## SRPRA (SRP receptor subunit alpha) in Equus caballus

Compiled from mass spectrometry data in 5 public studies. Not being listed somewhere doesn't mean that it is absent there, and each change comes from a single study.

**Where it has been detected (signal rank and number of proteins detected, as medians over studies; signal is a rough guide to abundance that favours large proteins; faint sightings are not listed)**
- seminal plasma	#170 of 550 (1 study)
- myofibroblasts	#960 of 3200 (1 study)
- right atrium	#1900 of 4800 (1 study)
- left atrium	#1900 of 4500 (1 study)
- right ventricle	#2000 of 4600 (1 study)
- articular cartilage	#1700 of 3000 (1 study)
- left ventricle	#2300 of 4500 (1 study)
- superficial digital flexor tendon	#2400 of 4600 (1 study)
- deep digital flexor tendon	#2300 of 3900 (1 study)
- common digital extensor tendon	#2400 of 3800 (1 study)